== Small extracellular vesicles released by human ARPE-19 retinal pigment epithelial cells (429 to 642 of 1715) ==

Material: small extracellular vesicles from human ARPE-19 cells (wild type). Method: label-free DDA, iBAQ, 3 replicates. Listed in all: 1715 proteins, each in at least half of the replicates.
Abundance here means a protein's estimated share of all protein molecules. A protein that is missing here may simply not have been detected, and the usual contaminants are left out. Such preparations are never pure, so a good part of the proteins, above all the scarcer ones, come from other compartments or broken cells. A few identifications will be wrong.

429. E3 ubiquitin-protein ligase TRIM32 (TRIM32) [Q13049]: 0.016%, detected in 2 of 3, known location: cytoplasm and mitochondrion
430. Guanine nucleotide-binding protein subunit alpha-13 (GNA13) [Q14344]: 0.015%, known location: cell membrane and melanosome
431. Synaptosomal-associated protein 23 (SNAP23) [O00161]: 0.015%, known location: cell membrane and synapse
432. Serine protease 23 (PRSS23) [O95084]: 0.015%, known location: secreted
433. GTP-binding protein Rheb (RHEB) [Q15382]: 0.015%, known location: endomembrane system and lysosome
434. D-3-phosphoglycerate dehydrogenase (PHGDH) [O43175]: 0.015%
435. Intraflagellar transport protein 27 homolog (IFT27) [Q9BW83]: 0.015%, known location: cell projection and cilium
436. Poliovirus receptor (PVR) [P15151]: 0.015%, known location: cell membrane and secreted
437. Collagen alpha-1(VIII) chain (COL8A1) [P27658]: 0.015%, known location: secreted and extracellular space
438. Cell adhesion molecule 4 (CADM4) [Q8NFZ8]: 0.015%, known location: membrane
439. Protein SEC13 homolog (SEC13) [P55735]: 0.015%, known location: cytoplasmic vesicle and copii-coated vesicle membrane
440. Copine-3 (CPNE3) [O75131]: 0.015%, known location: nucleus and cytoplasm
441. 26S proteasome non-ATPase regulatory subunit 13 (PSMD13) [Q9UNM6]: 0.015%
442. Isocitrate dehydrogenase [NADP] cytoplasmic (IDH1) [O75874]: 0.015%, known location: cytoplasm and cytosol
443. Proteolipid protein 2 (PLP2) [Q04941]: 0.015%, detected in 2 of 3, known location: membrane
444. Ribosomal protein eS27-like (RPS27L) [Q71UM5]: 0.015%
445. V-type proton ATPase catalytic subunit A (ATP6V1A) [P38606]: 0.015%, known location: cytoplasm and cytosol
446. Large ribosomal subunit protein eL33 (RPL35A) [P18077]: 0.015%, known location: cytoplasm
447. Multivesicular body subunit 12A (MVB12A) [Q96EY5]: 0.015%, known location: cytoplasm and nucleus
448. Amyloid-beta precursor protein (APP) [P05067]: 0.015%, known location: cell membrane and membrane
449. Basal cell adhesion molecule (BCAM) [P50895]: 0.015%, known location: cell membrane
450. Protein transport protein Sec31A (SEC31A) [O94979]: 0.015%, known location: cytoplasm and cytoplasmic vesicle
451. Adenosine 5'-monophosphoramidase HINT1 (HINT1) [P49773]: 0.015%, known location: cytoplasm and nucleus
452. Large ribosomal subunit protein uL10 (RPLP0/RPLP0P6) [P05388]: 0.015%, known location: nucleus and cytoplasm
453. MARCKS-related protein (MARCKSL1) [P49006]: 0.014%, known location: cytoplasm and cytoskeleton
454. Large ribosomal subunit protein eL30 (RPL30) [P62888]: 0.014%, detected in 2 of 3, known location: cytoplasm
455. Matrilin-2 (MATN2) [O00339]: 0.014%, known location: secreted
456. Farnesyl pyrophosphate synthase (FDPS) [P14324]: 0.014%, known location: cytoplasm
457. cAMP-dependent protein kinase type I-alpha regulatory subunit (PRKAR1A) [P10644]: 0.014%, known location: cell membrane
458. Proton-transporting V-type ATPase complex assembly regulator TMEM9 (TMEM9) [Q9P0T7]: 0.014%, known location: lysosome and late endosome membrane
459. Vacuolar protein sorting-associated protein 29 (VPS29) [Q9UBQ0]: 0.014%, known location: cytoplasm and membrane
460. Sequestosome-1 (SQSTM1) [Q13501]: 0.014%, known location: cytoplasmic vesicle and autophagosome
461. Coagulation factor XI (F11) [P03951]: 0.014%, known location: secreted
462. Alpha-soluble NSF attachment protein (NAPA) [P54920]: 0.014%, known location: cell membrane
463. Protein Niban 1 (NIBAN1) [Q9BZQ8]: 0.014%, known location: cytoplasm and membrane
464. Prostaglandin E synthase 3 (PTGES3) [Q15185]: 0.014%, known location: cytoplasm
465. AP-2 complex subunit mu (AP2M1) [Q96CW1]: 0.014%, known location: cell membrane and membrane
466. Actin-related protein 2/3 complex subunit 1B (ARPC1B) [O15143]: 0.014%, known location: cytoplasm and cytoskeleton
467. Gamma-secretase subunit APH-1A (APH1A) [Q96BI3]: 0.014%, known location: endoplasmic reticulum and Golgi
468. Interleukin-18 (IL18) [Q14116]: 0.014%, known location: cytoplasm and cytosol
469. Leucine-rich repeat neuronal protein 1 (LRRN1) [Q6UXK5]: 0.014%, known location: membrane
470. Elongation factor 1-gamma (EEF1G) [P26641]: 0.014%
471. Growth factor receptor-bound protein 2 (GRB2) [P62993]: 0.014%, known location: nucleus and cytoplasm
472. Programmed cell death protein 10 (PDCD10) [Q9BUL8]: 0.014%, known location: cytoplasm and Golgi
473. Small ribosomal subunit protein uS13 (RPS18) [P62269]: 0.014%, known location: cytoplasm
474. Leucine-rich repeat transmembrane protein FLRT1 (FLRT1) [Q9NZU1]: 0.014%, detected in 2 of 3, known location: cell membrane and endoplasmic reticulum
475. 6-phosphogluconate dehydrogenase, decarboxylating (PGD) [P52209]: 0.014%, known location: cytoplasm
476. CD320 antigen (CD320) [Q9NPF0]: 0.014%, known location: cell membrane
477. A0A087WWL9: 0.013%
478. ATP-dependent 6-phosphofructokinase, platelet type (PFKP) [Q01813]: 0.013%, known location: cytoplasm
479. AP-2 complex subunit beta (AP2B1) [P63010]: 0.013%, known location: cell membrane and membrane
480. Filamin-C (FLNC) [Q14315]: 0.013%, known location: cytoplasm and membrane
481. Protein Hook homolog 3 (HOOK3) [Q86VS8]: 0.013%, detected in 2 of 3, known location: cytoplasm and cytoskeleton
482. Actin-related protein 2/3 complex subunit 2 (ARPC2) [O15144]: 0.013%, known location: cytoplasm and cytoskeleton
483. Complement C1q tumor necrosis factor-related protein 3 (C1QTNF3) [Q9BXJ4]: 0.013%, known location: secreted
484. HLA class I histocompatibility antigen, alpha chain G (HLA-G) [P17693]: 0.013%, known location: cell membrane and endoplasmic reticulum
485. V-type proton ATPase subunit E 1 (ATP6V1E1) [P36543]: 0.013%, known location: apical cell membrane and cytoplasmic vesicle
486. Adenine phosphoribosyltransferase (APRT) [P07741]: 0.013%, known location: cytoplasm
487. Transmembrane 9 superfamily member 1 (TM9SF1) [O15321]: 0.013%, known location: lysosome and cytoplasmic vesicle
488. Coiled-coil domain-containing protein 93 (CCDC93) [Q567U6]: 0.013%, known location: early endosome
489. Rho GTPase-activating protein 1 (ARHGAP1) [Q07960]: 0.013%, known location: cytoplasm
490. Endophilin-A2 (SH3GL1) [Q99961]: 0.012%, known location: cytoplasm and early endosome membrane
491. Inactive tyrosine-protein kinase transmembrane receptor ROR1 (ROR1) [Q01973]: 0.012%, known location: membrane and cell projection
492. Macrophage migration inhibitory factor (MIF) [P14174]: 0.012%, known location: secreted and cytoplasm
493. Translationally-controlled tumor protein (TPT1) [P13693]: 0.012%, known location: cytoplasm
494. Limbin (EVC2) [Q86UK5]: 0.012%, known location: cell membrane and cytoplasm
495. Small ribosomal subunit protein uS2 (RPSA) [P08865]: 0.012%, known location: cell membrane and cytoplasm
496. Long-chain-fatty-acid--CoA ligase 4 (ACSL4) [O60488]: 0.012%, known location: mitochondrion and peroxisome
497. Inactive tyrosine-protein kinase 7 (PTK7) [Q13308]: 0.012%, known location: membrane and cell junction
498. Collagen alpha-1(VI) chain (COL6A1) [P12109]: 0.012%, known location: secreted and extracellular space
499. UTP--glucose-1-phosphate uridylyltransferase (UGP2) [Q16851]: 0.012%, known location: cytoplasm
500. GTPase KRas (KRAS) [P01116]: 0.012%, known location: cell membrane and endomembrane system
501. Aldo-keto reductase family 1 member A1 (AKR1A1) [P14550]: 0.012%, known location: cytoplasm and cytosol
502. Succinate--CoA ligase [GDP-forming] subunit beta, mitochondrial (SUCLG2) [Q96I99]: 0.012%, detected in 2 of 3, known location: mitochondrion
503. Ubiquitin-conjugating enzyme E2 variant 3 (UEVLD) [Q8IX04]: 0.012%
504. Urokinase plasminogen activator surface receptor (PLAUR) [Q03405]: 0.012%, known location: cell membrane and cell projection
505. Transmembrane protein 185B (TMEM185B/TMEM185A) [Q9H7F4]: 0.012%, known location: membrane
506. Fatty acid-binding protein 5 (FABP5) [Q01469]: 0.012%, known location: cytoplasm and nucleus
507. Src substrate cortactin (CTTN) [Q14247]: 0.012%, known location: cytoplasm and cytoskeleton
508. T-complex protein 1 subunit beta (CCT2) [P78371]: 0.012%, known location: cytoplasm
509. Hepatocyte growth factor receptor (MET) [P08581]: 0.012%, known location: membrane and secreted
510. Transmembrane 9 superfamily member 2 (TM9SF2) [Q99805]: 0.012%, known location: endosome membrane and Golgi
511. Protein BRICK1 (BRK1) [Q8WUW1]: 0.012%, known location: cytoplasm and cytoskeleton
512. G-protein coupled receptor 176 (GPR176) [Q14439]: 0.012%, known location: cell membrane
513. Ras-related C3 botulinum toxin substrate 2 (RAC2) [P15153]: 0.012%, known location: cytoplasm
514. Fibromodulin (FMOD) [Q06828]: 0.012%, known location: secreted and extracellular space
515. NPC intracellular cholesterol transporter 1 (NPC1) [O15118]: 0.012%, known location: late endosome membrane and lysosome
516. Septin-9 (SEPTIN9) [Q9UHD8]: 0.012%, known location: cytoplasm and cytoskeleton
517. Epithelial membrane protein 3 (EMP3) [P54852]: 0.012%, known location: membrane
518. F-actin-capping protein subunit alpha-2 (CAPZA2) [P47755]: 0.012%
519. Protein disulfide-isomerase (P4HB) [P07237]: 0.012%, known location: endoplasmic reticulum and melanosome
520. Neutral amino acid transporter A (SLC1A4) [P43007]: 0.012%, known location: membrane and melanosome
521. Neurogenic locus notch homolog protein 2 (NOTCH2) [Q04721]: 0.011%, known location: cell membrane and nucleus
522. Metallothionein-2 (MT2A/MT1X/MT1G) [P02795]: 0.011%
523. Ubiquitin-conjugating enzyme E2 N (UBE2N/UBE2NL) [P61088]: 0.011%, known location: nucleus and cytoplasm
524. ATP-citrate synthase (ACLY) [P53396]: 0.011%, known location: cytoplasm and cytosol
525. Probable phospholipid-transporting ATPase IIA (ATP9A) [O75110]: 0.011%, known location: early endosome membrane and recycling endosome membrane
526. E3 ubiquitin-protein ligase RNF13 (RNF13) [O43567]: 0.011%, known location: endoplasmic reticulum and late endosome membrane
527. Lysosomal acid glucosylceramidase (GBA1) [P04062]: 0.011%, known location: lysosome
528. Cadherin-2 (CDH2) [P19022]: 0.011%, known location: cell membrane and sarcolemma
529. H7C1U7: 0.011%
530. Solute carrier family 35 member F6 (SLC35F6) [Q8N357]: 0.011%, known location: mitochondrion and lysosome
531. Heterogeneous nuclear ribonucleoprotein F (HNRNPF) [P52597]: 0.011%, known location: nucleus and nucleoplasm
532. Bis(5'-adenosyl)-triphosphatase ENPP4 (ENPP4) [Q9Y6X5]: 0.011%, known location: cell membrane
533. Lysosomal Pro-X carboxypeptidase (PRCP) [P42785]: 0.011%, known location: lysosome
534. Zinc transporter ZIP6 (SLC39A6) [Q13433]: 0.011%, known location: cell membrane and cell projection
535. Disintegrin and metalloproteinase domain-containing protein 9 (ADAM9) [Q13443]: 0.011%, known location: cell membrane and secreted
536. Serine/threonine-protein phosphatase 2A 65 kDa regulatory subunit A alpha isoform (PPP2R1A) [P30153]: 0.011%, known location: cytoplasm and nucleus
537. Small ribosomal subunit protein eS26 (RPS26/RPS26P11) [P62854]: 0.011%, detected in 2 of 3, known location: cytoplasm and cytosol
538. Proteasome subunit alpha type-3 (PSMA3) [P25788]: 0.011%, known location: cytoplasm and nucleus
539. Proteasome subunit alpha type-4 (PSMA4) [P25789]: 0.011%, known location: cytoplasm and nucleus
540. Thioredoxin (TXN) [P10599]: 0.011%, known location: nucleus and cytoplasm
541. Argininosuccinate synthase (ASS1) [P00966]: 0.011%, known location: cytoplasm and cytosol
542. Voltage-gated monoatomic cation channel TMEM109 (TMEM109) [Q9BVC6]: 0.011%, known location: nucleus and endoplasmic reticulum
543. Plasma membrane calcium-transporting ATPase 1 (ATP2B1) [P20020]: 0.011%, known location: cell membrane and basolateral cell membrane
544. Calpain-2 catalytic subunit (CAPN2) [P17655]: 0.011%, known location: cytoplasm and cell membrane
545. S-adenosylhomocysteine hydrolase-like protein 1 (AHCYL1) [O43865]: 0.011%, known location: endoplasmic reticulum and cytoplasm
546. RB1-inducible coiled-coil protein 1 (RB1CC1) [Q8TDY2]: 0.011%, detected in 2 of 3, known location: nucleus and cytoplasm
547. Proteasome subunit alpha type-5 (PSMA5) [P28066]: 0.011%, known location: cytoplasm and nucleus
548. Glutathione S-transferase LANCL1 (LANCL1) [O43813]: 0.011%, known location: cytoplasm and cell membrane
549. Galactokinase (GALK1) [P51570]: 0.011%
550. Ubiquitin domain-containing protein 1 (UBTD1) [Q9HAC8]: 0.011%
551. Vacuolar protein-sorting-associated protein 25 (VPS25) [Q9BRG1]: 0.011%, known location: cytoplasm and endosome membrane
552. Cathepsin K (CTSK) [P43235]: 0.01%, known location: lysosome and secreted
553. Voltage-dependent calcium channel subunit alpha-2/delta-1 (CACNA2D1) [P54289]: 0.01%, known location: membrane and cell membrane
554. Zinc transporter ZIP1 (SLC39A1) [Q9NY26]: 0.01%, known location: cell membrane and endoplasmic reticulum
555. TOM1-like protein 1 (TOM1L1) [O75674]: 0.01%, known location: Golgi and endosome membrane
556. 4-trimethylaminobutyraldehyde dehydrogenase (ALDH9A1) [P49189]: 0.01%, known location: cytoplasm and cytosol
557. Transaldolase (TALDO1) [P37837]: 0.01%, known location: nucleus and cytoplasm
558. S-phase kinase-associated protein 1 (SKP1) [P63208]: 0.01%
559. Copine-1 (CPNE1) [Q99829]: 0.01%, known location: nucleus and cytoplasm
560. Ubiquitin-like modifier-activating enzyme 1 (UBA1) [P22314]: 0.01%, known location: cytoplasm and mitochondrion
561. Peptidyl-prolyl cis-trans isomerase B (PPIB) [P23284]: 0.01%, known location: virion and endoplasmic reticulum
562. Transmembrane protein 106B (TMEM106B) [Q9NUM4]: 0.01%, known location: late endosome membrane and lysosome
563. Protein transport protein Sec23A (SEC23A) [Q15436]: 0.01%, known location: cytoplasmic vesicle and copii-coated vesicle membrane
564. V-type proton ATPase subunit d 1 (ATP6V0D1) [P61421]: 0.01%, known location: membrane and lysosome
565. Vacuolar protein sorting-associated protein 35 (VPS35) [Q96QK1]: 0.01%, known location: cytoplasm and membrane
566. Intraflagellar transport protein 25 homolog (IFT25) [Q9Y547]: 0.01%, detected in 2 of 3, known location: cell projection and cilium
567. Serine/threonine-protein kinase 24 (STK24) [Q9Y6E0]: 0.01%, known location: cytoplasm and nucleus
568. Amyloid beta precursor like protein 2 (APLP2) [Q06481]: 0.01%, known location: cell membrane and nucleus
569. Sorting nexin-33 (SNX33) [Q8WV41]: 0.01%, known location: cytoplasm and cytosol
570. SHC SH2 domain-binding protein 1 (SHCBP1) [Q8NEM2]: 0.01%, known location: midbody and cytoplasm
571. Large ribosomal subunit protein eL22 (RPL22) [P35268]: 0.0099%, known location: cytoplasm
572. Vacuolar protein sorting-associated protein 37B (VPS37B) [Q9H9H4]: 0.0099%, known location: late endosome membrane
573. Large ribosomal subunit protein uL24 (RPL26) [P61254]: 0.0098%, known location: cytoplasm
574. Myosin regulatory light chain 12A (MYL12A/MYL12B) [P19105]: 0.0098%
575. Ras-related protein Rab-27B (RAB27B) [O00194]: 0.0098%, known location: membrane and late endosome
576. Nicastrin (NCSTN) [Q92542]: 0.0097%, known location: membrane and cytoplasmic vesicle membrane
577. Integrin beta-5 (ITGB5) [P18084]: 0.0097%, known location: cell membrane
578. DnaJ homolog subfamily C member 5 (DNAJC5) [Q9H3Z4]: 0.0096%, known location: cytoplasm and cytosol
579. Large ribosomal subunit protein P2 (RPLP2) [P05387]: 0.0095%, detected in 2 of 3
580. T-complex protein 1 subunit alpha (TCP1) [P17987]: 0.0095%, known location: cytoplasm and cytosol
581. T-complex protein 1 subunit theta (CCT8) [P50990]: 0.0095%, known location: cytoplasm and cytoskeleton
582. Lactoylglutathione lyase (GLO1) [Q04760]: 0.0094%
583. Small VCP/p97-interacting protein (SVIP) [Q8NHG7]: 0.0094%, known location: membrane and smooth endoplasmic reticulum membrane
584. Dehydrogenase/reductase SDR family member 6 (BDH2) [Q9BUT1]: 0.0094%, known location: cytoplasm
585. AP-2 complex subunit sigma (AP2S1) [P53680]: 0.0093%, known location: cell membrane and membrane
586. Serine protease HTRA1 (HTRA1) [Q92743]: 0.0092%, known location: cell membrane and secreted
587. Copine-8 (CPNE8) [Q86YQ8]: 0.0092%
588. Vesicle transport protein SEC20 (BNIP1) [Q12981]: 0.0092%, known location: endoplasmic reticulum and mitochondrion
589. Protein NDRG1 (NDRG1) [Q92597]: 0.0092%, known location: cytoplasm and cytosol
590. Ras suppressor protein 1 (RSU1) [Q15404]: 0.0092%
591. Zinc finger protein 492 (ZNF492/ZNF98/ZNF253) [Q9P255]: 0.0091%, detected in 2 of 3, known location: nucleus
592. Protein FAM234A (FAM234A) [Q9H0X4]: 0.0091%, known location: membrane
593. Small ribosomal subunit protein uS4 (RPS9) [P46781]: 0.0091%, known location: cytoplasm and nucleus
594. Tissue factor pathway inhibitor (TFPI) [P10646]: 0.0091%, known location: secreted and microsome membrane
595. Rootletin (CROCC) [Q5TZA2]: 0.0091%, known location: cytoplasm and cytoskeleton
596. Protein transport protein Sec24C (SEC24C) [P53992]: 0.0091%, known location: cytoplasmic vesicle and copii-coated vesicle membrane
597. Septin-11 (SEPTIN11/SEPTIN6) [Q9NVA2]: 0.009%, known location: cytoplasm and cytoskeleton
598. V-type proton ATPase subunit B, brain isoform (ATP6V1B2) [P21281]: 0.009%, known location: apical cell membrane and melanosome
599. Frizzled-2 (FZD2) [Q14332]: 0.009%, known location: membrane and cell membrane
600. EH domain-containing protein 3 (EHD3) [Q9NZN3]: 0.009%, known location: recycling endosome membrane and cell membrane
601. Leucine-rich repeat-containing protein 7 (LRRC7) [Q96NW7]: 0.009%, known location: cytoplasm and postsynaptic density
602. Tyrosine-protein kinase Yes (YES1) [P07947]: 0.0089%, known location: cell membrane and cytoplasm
603. BAG family molecular chaperone regulator 5 (BAG5) [Q9UL15]: 0.0089%
604. Secretory carrier-associated membrane protein 2 (SCAMP2) [O15127]: 0.0088%, known location: Golgi and recycling endosome membrane
605. Aspartate aminotransferase, cytoplasmic (GOT1) [P17174]: 0.0088%, known location: cytoplasm
606. Dihydropyrimidinase-related protein 2 (DPYSL2) [Q16555]: 0.0088%, known location: cytoplasm and cytosol
607. Large ribosomal subunit protein uL11 (RPL12) [P30050]: 0.0088%, known location: cytoplasm
608. Chloride intracellular channel protein 6 (CLIC6) [Q96NY7]: 0.0087%, known location: cytoplasm and cell membrane
609. Large ribosomal subunit protein eL21 (RPL21) [P46778]: 0.0087%, known location: cytoplasm and cytosol
610. Phosphatidylinositol 3-kinase catalytic subunit type 3 (PIK3C3) [Q8NEB9]: 0.0087%, known location: midbody and late endosome
611. Proteasome subunit beta type-5 (PSMB5) [P28074]: 0.0087%, known location: cytoplasm and nucleus
612. Large ribosomal subunit protein eL15 (RPL15) [P61313]: 0.0086%, known location: cytoplasm
613. Cartilage oligomeric matrix protein (COMP) [P49747]: 0.0086%, known location: secreted and extracellular space
614. Cofilin-2 (CFL2) [Q9Y281]: 0.0086%, known location: nucleus and cytoplasm
615. Gamma-aminobutyric acid receptor-associated protein (GABARAP) [O95166]: 0.0086%, detected in 2 of 3, known location: cytoplasmic vesicle and autophagosome membrane
616. RELT-like protein 1 (RELL1) [Q8IUW5]: 0.0085%, known location: cell membrane
617. CD2-associated protein (CD2AP) [Q9Y5K6]: 0.0085%, known location: cytoplasm and cytoskeleton
618. V-type proton ATPase subunit D (ATP6V1D) [Q9Y5K8]: 0.0085%, known location: membrane and cytoplasmic vesicle
619. Protein kinase C and casein kinase substrate in neurons protein 2 (PACSIN2) [Q9UNF0]: 0.0085%, known location: cytoplasm and cytoskeleton
620. 5'-3' exonuclease PLD3 (PLD3) [Q8IV08]: 0.0085%, known location: endoplasmic reticulum and lysosome
621. EvC complex member EVC (EVC) [P57679]: 0.0084%, known location: cell membrane and cytoplasm
622. Prostaglandin E synthase (PTGES) [O14684]: 0.0084%, known location: membrane and cytoplasm
623. Nuclear transport factor 2 (NUTF2) [P61970]: 0.0084%, known location: cytoplasm and cytosol
624. STARD3 N-terminal-like protein (STARD3NL) [O95772]: 0.0083%, known location: late endosome membrane
625. Cyclin-dependent kinase 18 (CDK18) [Q07002]: 0.0083%
626. Coiled-coil domain-containing protein 50 (CCDC50) [Q8IVM0]: 0.0083%, known location: cytoplasm
627. Thymosin beta-4 (TMSB4X) [P62328]: 0.0083%, detected in 2 of 3, known location: cytoplasm and cytoskeleton
628. Gap junction gamma-1 protein (GJC1) [P36383]: 0.0082%, known location: cell membrane and cell junction
629. Caveolin-1 (CAV1) [Q03135]: 0.0081%, known location: Golgi and cell membrane
630. Homer protein homolog 3 (HOMER3) [Q9NSC5]: 0.0081%, detected in 2 of 3, known location: cytoplasm and postsynaptic density
631. Beta-parvin (PARVB) [Q9HBI1]: 0.0081%, known location: cell junction and focal adhesion
632. Integrin alpha-6 (ITGA6) [P23229]: 0.0081%, known location: cell membrane
633. Gamma-aminobutyric acid receptor-associated protein-like 2 (GABARAPL2) [P60520]: 0.0081%, known location: cytoplasmic vesicle and autophagosome
634. Protein lin-7 homolog C (LIN7C) [Q9NUP9]: 0.0081%, known location: cell membrane and basolateral cell membrane
635. CDP-diacylglycerol--inositol 3-phosphatidyltransferase (CDIPT) [O14735]: 0.008%, detected in 2 of 3, known location: endoplasmic reticulum and cell membrane
636. Integrin alpha-4 (ITGA4) [P13612]: 0.008%, known location: membrane
637. Neutral alpha-glucosidase AB (GANAB) [Q14697]: 0.008%, known location: endoplasmic reticulum and Golgi
638. Beta-1,4-glucuronyltransferase 1 (B4GAT1) [O43505]: 0.008%, known location: Golgi
639. Tubulin beta-3 chain (TUBB3) [Q13509]: 0.008%, known location: cytoplasm and cytoskeleton
640. Proteasome subunit beta type-1 (PSMB1) [P20618]: 0.008%, known location: cytoplasm and nucleus
641. Ubiquitin-conjugating enzyme E2 variant 1 (UBE2V1/UBE2V2) [Q13404]: 0.008%, known location: nucleus
642. Etoposide-induced protein 2.4 homolog (EI24) [O14681]: 0.0079%, known location: nucleus and cytoplasm